Equus caballus CTBP2, C-terminal binding protein 2 [A0A3Q2H467]

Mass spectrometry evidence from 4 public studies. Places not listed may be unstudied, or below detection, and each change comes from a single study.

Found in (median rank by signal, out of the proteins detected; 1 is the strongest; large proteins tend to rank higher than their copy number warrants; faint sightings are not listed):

articular cartilage | no. 510 of 3000 (1 study)
myofibroblasts | no. 1600 of 3200 (1 study)
left atrium | no. 2100 of 3100 (1 study)
common digital extensor tendon | no. 2300 of 3800 (1 study)
superficial digital flexor tendon | no. 2700 of 4600 (1 study)
deep digital flexor tendon | no. 2600 of 3900 (1 study)